# Sphingosine-1-phosphate lyase 1 (SGPL1), Chlorocebus sabaeus

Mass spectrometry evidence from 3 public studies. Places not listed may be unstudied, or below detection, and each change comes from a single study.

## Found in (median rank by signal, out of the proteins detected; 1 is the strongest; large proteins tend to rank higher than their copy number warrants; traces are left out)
COS-7 cells | rank 1500 of 7900 (1 study)
Vero E6 cells (Chlorocebus sabaeus with Severe acute respiratory syndrome coronavirus 2) | rank 2200 of 5300 (2 studies, 1900 to 2400)
Vero E6 cells | rank 2600 of 6100 (1 study)